Xenopus tropicalis Calpain small subunit 1 (A0A803J295)

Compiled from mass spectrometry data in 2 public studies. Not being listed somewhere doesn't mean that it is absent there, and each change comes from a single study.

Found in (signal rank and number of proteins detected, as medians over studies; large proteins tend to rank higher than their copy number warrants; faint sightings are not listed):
• toe tip	#200 of 2300 (1 study)
• toe tip with claw	#340 of 2100 (1 study)
• back skin	#410 of 2100 (1 study)

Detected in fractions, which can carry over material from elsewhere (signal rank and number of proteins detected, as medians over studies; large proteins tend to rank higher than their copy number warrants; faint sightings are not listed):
• skin, stratum corneum	#280 of 1200 (1 study)